# Oryza sativa Os05g0314100 (Small nuclear ribonucleoprotein Sm D2) [B9FNU1]

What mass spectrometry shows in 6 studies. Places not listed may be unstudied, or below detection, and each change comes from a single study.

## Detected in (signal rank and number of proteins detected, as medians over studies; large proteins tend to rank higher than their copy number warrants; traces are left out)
  leaf	#1300 of 6800 (2 studies, 750 to 1900)
  cultured cells	#1100 of 1900 (1 study)
  shoot	#1800 of 4300 (1 study)
  shoot (Oryza sativa with Rhizoctonia solani)	#2100 of 4300 (1 study)
  seed	#3600 of 6000 (1 study)

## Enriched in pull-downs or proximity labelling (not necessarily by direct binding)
  pull-down from GPX1-overexpressing line vs wild type, in pull-downs from native extracts of 2-week-old rice seedlings: 4-fold (n=3)

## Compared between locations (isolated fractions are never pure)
  seed vs leaf, in Oryza sativa: 1.7-fold higher (n=3)